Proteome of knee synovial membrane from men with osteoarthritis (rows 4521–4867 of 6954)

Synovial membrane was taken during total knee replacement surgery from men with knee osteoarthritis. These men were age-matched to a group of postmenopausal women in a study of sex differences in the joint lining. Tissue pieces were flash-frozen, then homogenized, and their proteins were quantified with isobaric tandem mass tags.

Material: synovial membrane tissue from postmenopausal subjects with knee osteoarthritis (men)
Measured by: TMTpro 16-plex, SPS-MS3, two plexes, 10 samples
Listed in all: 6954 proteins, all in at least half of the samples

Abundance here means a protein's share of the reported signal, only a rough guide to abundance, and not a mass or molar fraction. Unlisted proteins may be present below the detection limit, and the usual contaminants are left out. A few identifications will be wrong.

| Rank | Symbol | Protein | Abundance (ppm) | Detected in |
| --- | --- | --- | --- | --- |
| 4521 | PPP2CB | Serine/threonine-protein phosphatase 2A catalytic subunit beta isoform | 20 | 10/10 |
| 4522 | FAM20B | Glycosaminoglycan xylosylkinase | 20 | 10/10 |
| 4523 | CD180 | CD180 antigen | 20 | 10/10 |
| 4524 | IDI1 | Isopentenyl-diphosphate Delta-isomerase 1 | 20 | 10/10 |
| 4525 | AHR | Aryl hydrocarbon receptor | 20 | 10/10 |
| 4526 | PTMA | Prothymosin alpha | 20 | 10/10 |
| 4527 | C1RL | Complement C1r subcomponent-like protein | 20 | 10/10 |
| 4528 | ACKR3 | Atypical chemokine receptor 3 | 20 | 10/10 |
| 4529 | HDHD3 | Haloacid dehalogenase-like hydrolase domain-containing protein 3 | 20 | 10/10 |
| 4530 | ARL15 | ADP-ribosylation factor-like protein 15 | 20 | 10/10 |
| 4531 | AHCYL2 | Adenosylhomocysteinase 3 | 20 | 10/10 |
| 4532 | CHCHD6 | MICOS complex subunit MIC25 | 20 | 10/10 |
| 4533 | RASA2 | Ras GTPase-activating protein 2 | 20 | 10/10 |
| 4534 | KIAA0319L | Dyslexia-associated protein KIAA0319-like protein | 20 | 10/10 |
| 4535 | STK26 | Serine/threonine-protein kinase 26 | 20 | 10/10 |
| 4536 | DCHS1 | Protocadherin-16 | 20 | 10/10 |
| 4537 | UQCRFS1P1 | Putative cytochrome b-c1 complex subunit Rieske-like protein 1 | 20 | 10/10 |
| 4538 | OGFRL1 | Opioid growth factor receptor-like protein 1 | 20 | 6/10 |
| 4539 | COG8 | Conserved oligomeric Golgi complex subunit 8 | 20 | 10/10 |
| 4540 | AKAP11 | A-kinase anchor protein 11 | 20 | 10/10 |
| 4541 | SPOUT1 | 28S rRNA (uridine-N(3))-methyltransferase | 20 | 6/10 |
| 4542 | EXOSC5 | Exosome complex component RRP46 | 20 | 10/10 |
| 4543 | IGHV2-70D | Immunoglobulin heavy variable 2-70D | 20 | 6/10 |
| 4544 | ARHGEF18 | Rho guanine nucleotide exchange factor 18 | 20 | 10/10 |
| 4545 | PLSCR1 | Phospholipid scramblase 1 | 20 | 10/10 |
| 4546 | ANKLE2 | Ankyrin repeat and LEM domain-containing protein 2 | 20 | 10/10 |
| 4547 | LPIN3 | Phosphatidate phosphatase LPIN3 | 20 | 10/10 |
| 4548 | NIFK | MKI67 FHA domain-interacting nucleolar phosphoprotein | 20 | 10/10 |
| 4549 | GPS2 | G protein pathway suppressor 2 | 20 | 10/10 |
| 4550 | SLC4A7 | Sodium bicarbonate cotransporter 3 | 20 | 10/10 |
| 4551 | MLH1 | DNA mismatch repair protein Mlh1 | 20 | 10/10 |
| 4552 | TIMM29 | Mitochondrial import inner membrane translocase subunit Tim29 | 19 | 10/10 |
| 4553 | SKAP2 | Src kinase-associated phosphoprotein 2 | 19 | 6/10 |
| 4554 | HAUS3 | HAUS augmin-like complex subunit 3 | 19 | 10/10 |
| 4555 | MICU1 | Calcium uptake protein 1, mitochondrial | 19 | 10/10 |
| 4556 | DUS3L | tRNA-dihydrouridine(47) synthase [NAD(P)(+)]-like | 19 | 10/10 |
| 4557 | ANKMY2 | Ankyrin repeat and MYND domain-containing protein 2 | 19 | 10/10 |
| 4558 | NAT1 | Arylamine N-acetyltransferase 1 | 19 | 10/10 |
| 4559 | TECPR1 | Tectonin beta-propeller repeat-containing protein 1 | 19 | 10/10 |
| 4560 | C17orf75 | Protein Njmu-R1 | 19 | 10/10 |
| 4561 | CAMSAP2 | Calmodulin-regulated spectrin-associated protein 2 | 19 | 10/10 |
| 4562 | PEX16 | Peroxisomal membrane protein PEX16 | 19 | 10/10 |
| 4563 | GAB2 | GRB2-associated-binding protein 2 | 19 | 10/10 |
| 4564 | CDKN1B | Cyclin-dependent kinase inhibitor 1B | 19 | 10/10 |
| 4565 | MRPL41 | Large ribosomal subunit protein mL41 | 19 | 10/10 |
| 4566 | SLC8A1 | Sodium/calcium exchanger 1 | 19 | 10/10 |
| 4567 | PROCR | Endothelial protein C receptor | 19 | 10/10 |
| 4568 | ZSWIM8 | Zinc finger SWIM domain-containing protein 8 | 19 | 10/10 |
| 4569 | HERC2 | E3 ubiquitin-protein ligase HERC2 | 19 | 10/10 |
| 4570 | NKRF | NF-kappa-B-repressing factor | 19 | 10/10 |
| 4571 | GTF2E2 | Transcription initiation factor IIE subunit beta | 19 | 10/10 |
| 4572 | EMC8 | ER membrane protein complex subunit 8 | 19 | 10/10 |
| 4573 | GABPB1 | GA-binding protein subunit beta-1 | 19 | 6/10 |
| 4574 | TMEM120A | Transmembrane protein 120A | 19 | 10/10 |
| 4575 | DENND2B | DENN domain-containing protein 2B | 19 | 10/10 |
| 4576 | TIMM22 | Mitochondrial import inner membrane translocase subunit Tim22 | 19 | 10/10 |
| 4577 | MTG1 | Mitochondrial ribosome-associated GTPase 1 | 19 | 10/10 |
| 4578 | B4GALT1 | Beta-1,4-galactosyltransferase 1 | 19 | 10/10 |
| 4579 | RBM15B | Putative RNA-binding protein 15B | 19 | 10/10 |
| 4580 | PIK3CG | Phosphatidylinositol 4,5-bisphosphate 3-kinase catalytic subunit gamma isoform | 19 | 6/10 |
| 4581 | AP5Z1 | AP-5 complex subunit zeta-1 | 19 | 10/10 |
| 4582 | DCAF11 | DDB1- and CUL4-associated factor 11 | 19 | 10/10 |
| 4583 | SEPTIN4 | Septin-4 | 19 | 6/10 |
| 4584 | GOLT1B | Vesicle transport protein GOT1B | 19 | 10/10 |
| 4585 | LAMP2 | Lysosome-associated membrane glycoprotein 2 | 19 | 10/10 |
| 4586 | MICU2 | Calcium uptake protein 2, mitochondrial | 19 | 10/10 |
| 4587 | BIN3 | Bridging integrator 3 | 19 | 10/10 |
| 4588 | TXNDC9 | Thioredoxin domain-containing protein 9 | 19 | 10/10 |
| 4589 | XPNPEP2 | Xaa-Pro aminopeptidase 2 | 19 | 10/10 |
| 4590 | TSHZ3 | Teashirt homolog 3 | 19 | 6/10 |
| 4591 | DVL2 | Segment polarity protein dishevelled homolog DVL-2 | 19 | 10/10 |
| 4592 | MBLAC2 | Acyl-coenzyme A thioesterase MBLAC2 | 19 | 10/10 |
| 4593 | MYD88 | Myeloid differentiation primary response protein MyD88 | 19 | 6/10 |
| 4594 | CRYBG1 | Beta/gamma crystallin domain-containing protein 1 | 19 | 10/10 |
| 4595 | ACSM5 | Acyl-coenzyme A synthetase ACSM5, mitochondrial | 19 | 10/10 |
| 4596 | MIF | Macrophage migration inhibitory factor | 19 | 10/10 |
| 4597 | FLAD1 | FAD synthase | 19 | 10/10 |
| 4598 | ENDOG | Endonuclease G, mitochondrial | 19 | 6/10 |
| 4599 | OARD1 | ADP-ribose glycohydrolase OARD1 | 19 | 10/10 |
| 4600 | SDF2L1 | Stromal cell-derived factor 2-like protein 1 | 19 | 10/10 |
| 4601 | PIP4P1 | Type 1 phosphatidylinositol 4,5-bisphosphate 4-phosphatase | 19 | 10/10 |
| 4602 | CFAP20 | Cilia- and flagella-associated protein 20 | 19 | 10/10 |
| 4603 | DNAJC16 | DnaJ homolog subfamily C member 16 | 19 | 10/10 |
| 4604 | ELOVL5 | Very long chain fatty acid elongase 5 | 19 | 10/10 |
| 4605 | JPT2 | Jupiter microtubule associated homolog 2 | 19 | 10/10 |
| 4606 | SRGAP1 | SLIT-ROBO Rho GTPase-activating protein 1 | 19 | 10/10 |
| 4607 | UBE2D3 | Ubiquitin-conjugating enzyme E2 D3 | 19 | 6/10 |
| 4608 | CSTF2 | Cleavage stimulation factor subunit 2 | 19 | 10/10 |
| 4609 | SCAF1 | Splicing factor, arginine/serine-rich 19 | 19 | 6/10 |
| 4610 | GNG2 | Guanine nucleotide-binding protein G(I)/G(S)/G(O) subunit gamma-2 | 19 | 10/10 |
| 4611 | LRRC15 | Leucine-rich repeat-containing protein 15 | 19 | 10/10 |
| 4612 | CSGALNACT2 | Chondroitin sulfate N-acetylgalactosaminyltransferase 2 | 19 | 6/10 |
| 4613 | RBM34 | RNA-binding protein 34 | 19 | 10/10 |
| 4614 | TMEM33 | Transmembrane protein 33 | 19 | 6/10 |
| 4615 | WIPF2 | WAS/WASL-interacting protein family member 2 | 19 | 10/10 |
| 4616 | ANAPC7 | Anaphase-promoting complex subunit 7 | 19 | 10/10 |
| 4617 | AGAP1 | Arf-GAP with GTPase, ANK repeat and PH domain-containing protein 1 | 19 | 10/10 |
| 4618 | USP16 | Ubiquitin carboxyl-terminal hydrolase 16 | 19 | 10/10 |
| 4619 | PARD3 | Partitioning defective 3 homolog | 19 | 10/10 |
| 4620 | IFITM3 | Interferon-induced transmembrane protein 3 | 19 | 10/10 |
| 4621 | HGH1 | Protein HGH1 homolog | 19 | 6/10 |
| 4622 | PAMR1 | Inactive serine protease PAMR1 | 19 | 10/10 |
| 4623 | KANK1 | KN motif and ankyrin repeat domain-containing protein 1 | 19 | 10/10 |
| 4624 | BCL10 | B-cell lymphoma/leukemia 10 | 19 | 10/10 |
| 4625 | PLIN5 | Perilipin-5 | 18 | 10/10 |
| 4626 | POLD1 | DNA polymerase delta catalytic subunit | 18 | 10/10 |
| 4627 | TMEM263 | Transmembrane protein 263 | 18 | 10/10 |
| 4628 | SMC6 | Structural maintenance of chromosomes protein 6 | 18 | 10/10 |
| 4629 | ISOC2 | Isochorismatase domain-containing protein 2 | 18 | 10/10 |
| 4630 | FADD | FAS-associated death domain protein | 18 | 10/10 |
| 4631 | BAD | Bcl2-associated agonist of cell death | 18 | 10/10 |
| 4632 | TERF2IP | Telomeric repeat-binding factor 2-interacting protein 1 | 18 | 6/10 |
| 4633 | KLHL22 | Kelch-like protein 22 | 18 | 10/10 |
| 4634 | TDRD7 | Tudor domain-containing protein 7 | 18 | 10/10 |
| 4635 | C2CD5 | C2 domain-containing protein 5 | 18 | 10/10 |
| 4636 | PDE1A | Dual specificity calcium/calmodulin-dependent 3',5'-cyclic nucleotide phosphodiesterase 1A | 18 | 10/10 |
| 4637 | POU2F1 | POU domain, class 2, transcription factor 1 | 18 | 10/10 |
| 4638 | CARD19 | Caspase recruitment domain-containing protein 19 | 18 | 10/10 |
| 4639 | AUH | Methylglutaconyl-CoA hydratase, mitochondrial | 18 | 10/10 |
| 4640 | PPP2R1B | Serine/threonine-protein phosphatase 2A 65 kDa regulatory subunit A beta isoform | 18 | 10/10 |
| 4641 | ZMAT2 | Zinc finger matrin-type protein 2 | 18 | 10/10 |
| 4642 | TMEM11 | Transmembrane protein 11, mitochondrial | 18 | 10/10 |
| 4643 | MOB3A | MOB kinase activator 3A | 18 | 10/10 |
| 4644 | ZFPL1 | Zinc finger protein-like 1 | 18 | 10/10 |
| 4645 | GPR180 | Integral membrane protein GPR180 | 18 | 10/10 |
| 4646 | GAB1 | GRB2-associated-binding protein 1 | 18 | 10/10 |
| 4647 | RELL1 | RELT-like protein 1 | 18 | 10/10 |
| 4648 | BRAP | BRCA1-associated protein | 18 | 10/10 |
| 4649 | CNOT4 | CCR4-NOT transcription complex subunit 4 | 18 | 10/10 |
| 4650 | TBPL2 | TATA box-binding protein-like 2 | 18 | 10/10 |
| 4651 | CARHSP1 | Calcium-regulated heat-stable protein 1 | 18 | 10/10 |
| 4652 | WDTC1 | WD and tetratricopeptide repeats protein 1 | 18 | 10/10 |
| 4653 | SLC7A8 | Large neutral amino acids transporter small subunit 2 | 18 | 10/10 |
| 4654 | SOAT1 | Sterol O-acyltransferase 1 | 18 | 10/10 |
| 4655 | PPP1CB | Serine/threonine-protein phosphatase PP1-beta catalytic subunit | 18 | 10/10 |
| 4656 | ZDHHC20 | Palmitoyltransferase ZDHHC20 | 18 | 10/10 |
| 4657 | LRRC25 | Leucine-rich repeat-containing protein 25 | 18 | 10/10 |
| 4658 | PUS1 | Pseudouridylate synthase 1 homolog | 18 | 10/10 |
| 4659 | ADCY9 | Adenylate cyclase type 9 | 18 | 10/10 |
| 4660 | CD99 | CD99 antigen | 18 | 10/10 |
| 4661 | ATP9B | Probable phospholipid-transporting ATPase IIB | 18 | 10/10 |
| 4662 | NFRKB | Nuclear factor related to kappa-B-binding protein | 18 | 10/10 |
| 4663 | PWP2 | Periodic tryptophan protein 2 homolog | 18 | 10/10 |
| 4664 | NDUFAF3 | NADH dehydrogenase [ubiquinone] 1 alpha subcomplex assembly factor 3 | 18 | 10/10 |
| 4665 | KLC2 | Kinesin light chain 2 | 18 | 10/10 |
| 4666 | UBE2F | NEDD8-conjugating enzyme UBE2F | 18 | 10/10 |
| 4667 | IP6K1 | Inositol hexakisphosphate kinase 1 | 18 | 10/10 |
| 4668 | GAR1 | H/ACA ribonucleoprotein complex subunit 1 | 18 | 10/10 |
| 4669 | PLCL1 | Inactive phospholipase C-like protein 1 | 18 | 10/10 |
| 4670 | HDAC7 | Histone deacetylase 7 | 18 | 10/10 |
| 4671 | HNRNPA1 | Heterogeneous nuclear ribonucleoprotein A1 | 18 | 10/10 |
| 4672 | IRF5 | Interferon regulatory factor 5 | 18 | 6/10 |
| 4673 | NOP16 | Nucleolar protein 16 | 18 | 10/10 |
| 4674 | HIKESHI | Protein Hikeshi | 18 | 10/10 |
| 4675 | GLMN | Glomulin | 18 | 10/10 |
| 4676 | JAK2 | Tyrosine-protein kinase JAK2 | 18 | 6/10 |
| 4677 | MINDY3 | Ubiquitin carboxyl-terminal hydrolase MINDY-3 | 18 | 10/10 |
| 4678 | TMEM63B | Mechanosensitive cation channel TMEM63B | 18 | 10/10 |
| 4679 | TRMT6 | tRNA (adenine(58)-N(1))-methyltransferase non-catalytic subunit TRM6 | 18 | 10/10 |
| 4680 | POGLUT1 | Protein O-glucosyltransferase 1 | 18 | 10/10 |
| 4681 | TCAF1 | TRPM8 channel-associated factor 1 | 18 | 10/10 |
| 4682 | TTF2 | Transcription termination factor 2 | 18 | 10/10 |
| 4683 | ARFRP1 | ADP-ribosylation factor-related protein 1 | 18 | 9/10 |
| 4684 | GIGYF1 | GRB10-interacting GYF protein 1 | 18 | 10/10 |
| 4685 | C11orf68 | UPF0696 protein C11orf68 | 18 | 10/10 |
| 4686 | RBP7 | Retinoid-binding protein 7 | 18 | 10/10 |
| 4687 | CNOT7 | CCR4-NOT transcription complex subunit 7 | 18 | 10/10 |
| 4688 | RBM5 | RNA-binding protein 5 | 18 | 10/10 |
| 4689 | ELP6 | Elongator complex protein 6 | 18 | 6/10 |
| 4690 | SORL1 | Sortilin-related receptor | 18 | 6/10 |
| 4691 | ANKHD1 | Ankyrin repeat and KH domain-containing protein 1 | 18 | 10/10 |
| 4692 | FAM118B | Protein FAM118B | 18 | 10/10 |
| 4693 | RAC2 | Ras-related C3 botulinum toxin substrate 2 | 18 | 10/10 |
| 4694 | NDC1 | Nucleoporin NDC1 | 18 | 10/10 |
| 4695 | PPIL4 | Peptidyl-prolyl cis-trans isomerase-like 4 | 17 | 10/10 |
| 4696 | BET1 | BET1 homolog | 17 | 10/10 |
| 4697 | MNAT1 | CDK-activating kinase assembly factor MAT1 | 17 | 10/10 |
| 4698 | RGS3 | Regulator of G-protein signaling 3 | 17 | 9/10 |
| 4699 | ZNRD2 | Protein ZNRD2 | 17 | 10/10 |
| 4700 | NCEH1 | Neutral cholesterol ester hydrolase 1 | 17 | 10/10 |
| 4701 | ZNG1B | Zinc-regulated GTPase metalloprotein activator 1B | 17 | 10/10 |
| 4702 | MRPL30 | Large ribosomal subunit protein uL30m | 17 | 10/10 |
| 4703 | GATD1 | Glutamine amidotransferase-like class 1 domain-containing protein 1 | 17 | 10/10 |
| 4704 | TXN2 | Thioredoxin, mitochondrial | 17 | 10/10 |
| 4705 | MEST | Mesoderm-specific transcript homolog protein | 17 | 10/10 |
| 4706 | RIPK2 | Receptor-interacting serine/threonine-protein kinase 2 | 17 | 10/10 |
| 4707 | STEAP1 | STEAP1 protein | 17 | 6/10 |
| 4708 | GGT7 | Glutathione hydrolase 7 | 17 | 10/10 |
| 4709 | LPXN | Leupaxin | 17 | 10/10 |
| 4710 | GPSM1 | G-protein-signaling modulator 1 | 17 | 10/10 |
| 4711 | ELOVL1 | Very long chain fatty acid elongase 1 | 17 | 6/10 |
| 4712 | RPS6KA1 | Ribosomal protein S6 kinase alpha-1 | 17 | 10/10 |
| 4713 | RAB31 | Ras-related protein Rab-31 | 17 | 10/10 |
| 4714 | TUSC3 | Dolichyl-diphosphooligosaccharide--protein glycosyltransferase subunit TUSC3 | 17 | 10/10 |
| 4715 | Q6ZSR9 | Uncharacterized protein FLJ45252 | 17 | 10/10 |
| 4716 | AFAP1L2 | Actin filament-associated protein 1-like 2 | 17 | 10/10 |
| 4717 | UBASH3B | Ubiquitin-associated and SH3 domain-containing protein B | 17 | 6/10 |
| 4718 | COPS8 | COP9 signalosome complex subunit 8 | 17 | 10/10 |
| 4719 | SFSWAP | Splicing factor, suppressor of white-apricot homolog | 17 | 6/10 |
| 4720 | MYEF2 | Myelin expression factor 2 | 17 | 10/10 |
| 4721 | STX18 | Syntaxin-18 | 17 | 10/10 |
| 4722 | POGLUT2 | Protein O-glucosyltransferase 2 | 17 | 10/10 |
| 4723 | PRKCB | Protein kinase C beta type | 17 | 10/10 |
| 4724 | DOK1 | Docking protein 1 | 17 | 10/10 |
| 4725 | FCN2 | Ficolin-2 | 17 | 10/10 |
| 4726 | TMEM259 | Membralin | 17 | 10/10 |
| 4727 | RAB27B | Ras-related protein Rab-27B | 17 | 9/10 |
| 4728 | NPC1 | NPC intracellular cholesterol transporter 1 | 17 | 10/10 |
| 4729 | ATG9A | Autophagy-related protein 9A | 17 | 10/10 |
| 4730 | ATG4B | Cysteine protease ATG4B | 17 | 10/10 |
| 4731 | PIK3CD | Phosphatidylinositol 4,5-bisphosphate 3-kinase catalytic subunit delta isoform | 17 | 10/10 |
| 4732 | ADCY7 | Adenylate cyclase type 7 | 17 | 10/10 |
| 4733 | EIF1B | Eukaryotic translation initiation factor 1b | 17 | 10/10 |
| 4734 | ADIPOQ | Adiponectin | 17 | 10/10 |
| 4735 | NCAM1 | Neural cell adhesion molecule 1 | 17 | 10/10 |
| 4736 | PLAC9 | Placenta-specific protein 9 | 17 | 6/10 |
| 4737 | CSTF2T | Cleavage stimulation factor subunit 2 tau variant | 17 | 10/10 |
| 4738 | VSIR | V-type immunoglobulin domain-containing suppressor of T-cell activation | 17 | 10/10 |
| 4739 | PALD1 | Paladin | 17 | 10/10 |
| 4740 | PAK4 | Serine/threonine-protein kinase PAK 4 | 17 | 10/10 |
| 4741 | ACOT7 | Cytosolic acyl coenzyme A thioester hydrolase | 17 | 10/10 |
| 4742 | TMEM175 | Endosomal/lysosomal proton channel TMEM175 | 17 | 10/10 |
| 4743 | TAPBPL | Tapasin-related protein | 17 | 10/10 |
| 4744 | ZMYM4 | Zinc finger MYM-type protein 4 | 17 | 10/10 |
| 4745 | ADGRE5 | Adhesion G protein-coupled receptor E5 | 17 | 10/10 |
| 4746 | LSG1 | Large subunit GTPase 1 homolog | 17 | 10/10 |
| 4747 | SNX15 | Sorting nexin-15 | 17 | 10/10 |
| 4748 | OSBPL5 | Oxysterol-binding protein-related protein 5 | 17 | 6/10 |
| 4749 | KPNA2 | Importin subunit alpha-1 | 17 | 10/10 |
| 4750 | SRSF2 | Serine/arginine-rich splicing factor 2 | 17 | 10/10 |
| 4751 | METTL13 | eEF1A lysine and N-terminal methyltransferase | 17 | 10/10 |
| 4752 | BBS4 | BBSome complex member BBS4 | 17 | 10/10 |
| 4753 | SMARCC1 | SWI/SNF complex subunit SMARCC1 | 17 | 10/10 |
| 4754 | TCTN2 | Tectonic-2 | 17 | 10/10 |
| 4755 | SRFBP1 | Serum response factor-binding protein 1 | 17 | 10/10 |
| 4756 | ZBTB8OS | Protein archease | 17 | 10/10 |
| 4757 | KCNMA1 | Calcium-activated potassium channel subunit alpha-1 | 17 | 10/10 |
| 4758 | TTC5 | Tetratricopeptide repeat protein 5 | 17 | 10/10 |
| 4759 | TSPAN15 | Tetraspanin-15 | 17 | 10/10 |
| 4760 | ALOX5AP | Arachidonate 5-lipoxygenase-activating protein | 17 | 6/10 |
| 4761 | CHD3 | Chromodomain-helicase-DNA-binding protein 3 | 17 | 10/10 |
| 4762 | ACOT11 | Acyl-coenzyme A thioesterase 11 | 17 | 10/10 |
| 4763 | IMPDH1 | Inosine-5'-monophosphate dehydrogenase 1 | 17 | 10/10 |
| 4764 | HRAS | GTPase HRas | 17 | 10/10 |
| 4765 | PTN | Pleiotrophin | 17 | 10/10 |
| 4766 | SIRT6 | NAD-dependent protein deacylase sirtuin-6 | 17 | 10/10 |
| 4767 | RBBP5 | Retinoblastoma-binding protein 5 | 17 | 10/10 |
| 4768 | ZC3H7B | Zinc finger CCCH domain-containing protein 7B | 17 | 10/10 |
| 4769 | BLOC1S1 | Biogenesis of lysosome-related organelles complex 1 subunit 1 | 17 | 10/10 |
| 4770 | MTMR14 | Phosphatidylinositol-3,5-bisphosphate 3-phosphatase MTMR14 | 17 | 10/10 |
| 4771 | NIP7 | 60S ribosome subunit biogenesis protein NIP7 homolog | 17 | 10/10 |
| 4772 | EPHA3 | Ephrin type-A receptor 3 | 17 | 10/10 |
| 4773 | RABGAP1L | Rab GTPase-activating protein 1-like | 17 | 10/10 |
| 4774 | MEF2D | Myocyte-specific enhancer factor 2D | 17 | 10/10 |
| 4775 | PARS2 | Probable proline--tRNA ligase, mitochondrial | 17 | 10/10 |
| 4776 | MRPL1 | Large ribosomal subunit protein uL1m | 17 | 6/10 |
| 4777 | MT-ND4 | NADH-ubiquinone oxidoreductase chain 4 | 17 | 10/10 |
| 4778 | MIB1 | E3 ubiquitin-protein ligase MIB1 | 17 | 10/10 |
| 4779 | MYADM | Myeloid-associated differentiation marker | 17 | 10/10 |
| 4780 | SUMF1 | Formylglycine-generating enzyme | 17 | 10/10 |
| 4781 | ORC3 | Origin recognition complex subunit 3 | 17 | 10/10 |
| 4782 | LOXL1 | Lysyl oxidase homolog 1 | 17 | 10/10 |
| 4783 | PIEZO1 | Piezo-type mechanosensitive ion channel component 1 | 17 | 10/10 |
| 4784 | IFT57 | Intraflagellar transport protein 57 homolog | 16 | 10/10 |
| 4785 | MAIP1 | m-AAA protease-interacting protein 1, mitochondrial | 16 | 10/10 |
| 4786 | CEP43 | Centrosomal protein 43 | 16 | 10/10 |
| 4787 | MRPS28 | Small ribosomal subunit protein bS1m | 16 | 10/10 |
| 4788 | ZCCHC24 | Zinc finger CCHC domain-containing protein 24 | 16 | 10/10 |
| 4789 | RIC1 | Guanine nucleotide exchange factor subunit RIC1 | 16 | 10/10 |
| 4790 | LYPLA2 | Acyl-protein thioesterase 2 | 16 | 6/10 |
| 4791 | EMG1 | Ribosomal RNA small subunit methyltransferase NEP1 | 16 | 10/10 |
| 4792 | TUT4 | Terminal uridylyltransferase 4 | 16 | 10/10 |
| 4793 | ABAT | 4-aminobutyrate aminotransferase, mitochondrial | 16 | 10/10 |
| 4794 | METTL26 | Methyltransferase-like 26 | 16 | 10/10 |
| 4795 | MPZ | Myelin protein P0 | 16 | 10/10 |
| 4796 | RBM47 | RNA-binding protein 47 | 16 | 10/10 |
| 4797 | SYP | Synaptophysin | 16 | 10/10 |
| 4798 | SBSPON | Somatomedin-B and thrombospondin type-1 domain-containing protein | 16 | 10/10 |
| 4799 | EXOC6 | Exocyst complex component 6 | 16 | 10/10 |
| 4800 | PRPSAP1 | Phosphoribosyl pyrophosphate synthase-associated protein 1 | 16 | 10/10 |
| 4801 | REPS1 | RalBP1-associated Eps domain-containing protein 1 | 16 | 6/10 |
| 4802 | TMCC1 | Transmembrane and coiled-coil domains protein 1 | 16 | 10/10 |
| 4803 | PSME3IP1 | PSME3-interacting protein | 16 | 10/10 |
| 4804 | RMND5A | E3 ubiquitin-protein transferase RMND5A | 16 | 10/10 |
| 4805 | PPP1CA | Serine/threonine-protein phosphatase PP1-alpha catalytic subunit | 16 | 10/10 |
| 4806 | AP1G2 | AP-1 complex subunit gamma-like 2 | 16 | 10/10 |
| 4807 | SLC12A2 | Solute carrier family 12 member 2 | 16 | 10/10 |
| 4808 | GIMAP7 | GTPase IMAP family member 7 | 16 | 10/10 |
| 4809 | SLC44A1 | Choline transporter-like protein 1 | 16 | 10/10 |
| 4810 | MTX3 | Metaxin-3 | 16 | 10/10 |
| 4811 | CWC27 | Spliceosome-associated protein CWC27 homolog | 16 | 10/10 |
| 4812 | RANBP9 | Ran-binding protein 9 | 16 | 10/10 |
| 4813 | SHC1 | SHC-transforming protein 1 | 16 | 10/10 |
| 4814 | AFG1L | AFG1-like ATPase | 16 | 10/10 |
| 4815 | CALHM5 | Calcium homeostasis modulator protein 5 | 16 | 10/10 |
| 4816 | TTC38 | Tetratricopeptide repeat protein 38 | 16 | 6/10 |
| 4817 | ATF7 | Cyclic AMP-dependent transcription factor ATF-7 | 16 | 10/10 |
| 4818 | LRCH3 | DISP complex protein LRCH3 | 16 | 10/10 |
| 4819 | NOL6 | Nucleolar protein 6 | 16 | 10/10 |
| 4820 | RFTN2 | Raftlin-2 | 16 | 6/10 |
| 4821 | METTL16 | RNA N(6)-adenosine-methyltransferase METTL16 | 16 | 10/10 |
| 4822 | KIDINS220 | Kinase D-interacting substrate of 220 kDa | 16 | 10/10 |
| 4823 | SHANK3 | SH3 and multiple ankyrin repeat domains protein 3 | 16 | 10/10 |
| 4824 | TRIR | Telomerase RNA component interacting RNase | 16 | 10/10 |
| 4825 | DNASE1L1 | Deoxyribonuclease-1-like 1 | 16 | 10/10 |
| 4826 | STK11IP | Serine/threonine-protein kinase 11-interacting protein | 16 | 10/10 |
| 4827 | NLE1 | Notchless protein homolog 1 | 16 | 10/10 |
| 4828 | RNF170 | E3 ubiquitin-protein ligase RNF170 | 16 | 10/10 |
| 4829 | TAF6 | Transcription initiation factor TFIID subunit 6 | 16 | 10/10 |
| 4830 | LRRC8A | Volume-regulated anion channel subunit LRRC8A | 16 | 10/10 |
| 4831 | TEX2 | Testis-expressed protein 2 | 16 | 10/10 |
| 4832 | IFT80 | Intraflagellar transport protein 80 homolog | 16 | 6/10 |
| 4833 | CAMKK2 | Calcium/calmodulin-dependent protein kinase kinase 2 | 16 | 10/10 |
| 4834 | MRPS35 | Small ribosomal subunit protein mS35 | 16 | 10/10 |
| 4835 | PRXL2B | Prostamide/prostaglandin F synthase | 16 | 10/10 |
| 4836 | ABCD1 | ATP-binding cassette sub-family D member 1 | 16 | 10/10 |
| 4837 | RAB7B | Ras-related protein Rab-7b | 16 | 6/10 |
| 4838 | CCDC86 | Coiled-coil domain-containing protein 86 | 16 | 10/10 |
| 4839 | CHD2 | Chromodomain-helicase-DNA-binding protein 2 | 16 | 6/10 |
| 4840 | RCAN1 | Calcipressin-1 | 16 | 10/10 |
| 4841 | TELO2 | Telomere length regulation protein TEL2 homolog | 16 | 10/10 |
| 4842 | ZNF326 | DBIRD complex subunit ZNF326 | 16 | 10/10 |
| 4843 | NEU1 | Sialidase-1 | 16 | 10/10 |
| 4844 | NCBP2 | Nuclear cap-binding protein subunit 2 | 16 | 6/10 |
| 4845 | INTS7 | Integrator complex subunit 7 | 16 | 10/10 |
| 4846 | AP1S1 | AP-1 complex subunit sigma-1A | 16 | 10/10 |
| 4847 | ATG2B | Autophagy-related protein 2 homolog B | 16 | 10/10 |
| 4848 | QTRT1 | Queuine tRNA-ribosyltransferase catalytic subunit 1 | 16 | 10/10 |
| 4849 | CAND2 | Cullin-associated NEDD8-dissociated protein 2 | 16 | 10/10 |
| 4850 | TP53BP2 | Apoptosis-stimulating of p53 protein 2 | 16 | 10/10 |
| 4851 | CUTC | Copper homeostasis protein cutC homolog | 16 | 10/10 |
| 4852 | TIMM23 | Mitochondrial import inner membrane translocase subunit Tim23 | 16 | 10/10 |
| 4853 | CLMP | CXADR-like membrane protein | 16 | 10/10 |
| 4854 | ETV6 | Transcription factor ETV6 | 16 | 10/10 |
| 4855 | ZDHHC5 | Palmitoyltransferase ZDHHC5 | 16 | 10/10 |
| 4856 | YPEL5 | Protein yippee-like 5 | 16 | 10/10 |
| 4857 | PSPH | Phosphoserine phosphatase | 16 | 10/10 |
| 4858 | BBS7 | BBSome complex member BBS7 | 16 | 10/10 |
| 4859 | GLIPR1 | Glioma pathogenesis-related protein 1 | 16 | 10/10 |
| 4860 | ITGA9 | Integrin alpha-9 | 16 | 10/10 |
| 4861 | CSGALNACT1 | Chondroitin sulfate N-acetylgalactosaminyltransferase 1 | 16 | 10/10 |
| 4862 | NOVA1 | RNA-binding protein Nova-1 | 16 | 10/10 |
| 4863 | FIG4 | Polyphosphoinositide phosphatase | 16 | 10/10 |
| 4864 | ST7 | Suppressor of tumorigenicity 7 protein | 16 | 10/10 |
| 4865 | H1-1 | Histone H1.1 | 16 | 10/10 |
| 4866 | SYNRG | Synergin gamma | 16 | 10/10 |
| 4867 | NCOR1 | Nuclear receptor corepressor 1 | 16 | 10/10 |